**Phenylacetylaspartic acid**

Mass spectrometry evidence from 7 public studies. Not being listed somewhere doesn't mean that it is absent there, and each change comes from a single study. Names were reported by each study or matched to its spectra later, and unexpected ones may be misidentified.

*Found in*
- seed (Arachis hypogaea)	1 study
- plant tissue (Astragalus membranaceus)	1 study
- edible part (Cicer arietinum)	1 study
- leaf (Citrus sinensis)	1 study
- fruit peel (Citrus x paradisi)	1 study
- plant tissue (Erythrina variegata)	1 study
- edible part (Glycine max)	1 study
- plant tissue (Lespedeza thunbergii subsp. formosa)	1 study
- plant tissue (Ormosia hosiei)	1 study
- mixed tissues (Oryza sativa)	1 study
- urine (Rattus norvegicus)	1 study
- plant tissue (Robinia pseudoacacia)	1 study
- mixed tissues (Sagittaria trifolia)	1 study
- plant tissue (Selaginella moellendorffii)	1 study
- edible part (Solanum lycopersicum)	1 study
- several tissues (Solidago canadensis)	1 study
- several tissues (Zea mays)	1 study
- edible part (Zea mays)	1 study
- feces (microbial community with Homo sapiens)	1 study